## Partitioning defective 6 homolog gamma (Pard6g) in Mus musculus [Q9JK84]

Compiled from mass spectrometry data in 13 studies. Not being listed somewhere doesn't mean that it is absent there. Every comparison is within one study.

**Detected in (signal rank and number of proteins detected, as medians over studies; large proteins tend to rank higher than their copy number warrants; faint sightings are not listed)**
- kidney glomerulus: rank 1500 of 8800 (1 study)
- cortical thymic epithelial cells: rank 1400 of 2900 (1 study)
- glomerulus: rank 2800 of 7400 (2 studies, 2600 to 2900)
- somites: rank 3100 of 7500 (1 study)
- lung: rank 3500 of 9400 (2 studies, 1600 to 5400)
- anterior presomitic mesoderm: rank 3200 of 7500 (1 study)
- posterior presomitic mesoderm: rank 3600 of 7400 (1 study)
- spinal cord neural stem cells: rank 3500 of 5400 (1 study)
- podocytes: rank 4100 of 7400 (1 study)
- colon: rank 4900 of 9400 (2 studies, 3800 to 6000)
- thymus: rank 4800 of 8000 (1 study)
- embryonic fibroblasts: rank 6100 of 9000 (1 study)

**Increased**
- mouse embryonic fibroblasts and early iPSC colonies during reprogramming with Yamanaka factors | CYLD-deficient vs wild-type, day 3 of reprogramming | 3.6-fold (n=3)
- mouse embryonic fibroblasts and early iPSC colonies during reprogramming with Yamanaka factors | CYLD-deficient vs wild-type, day 4 of reprogramming | 3.2-fold (n=3)

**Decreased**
- mouse embryonic fibroblasts and early iPSC colonies during reprogramming with Yamanaka factors | day 3 vs day 0 of reprogramming, wild-type | 4.9-fold (n=3)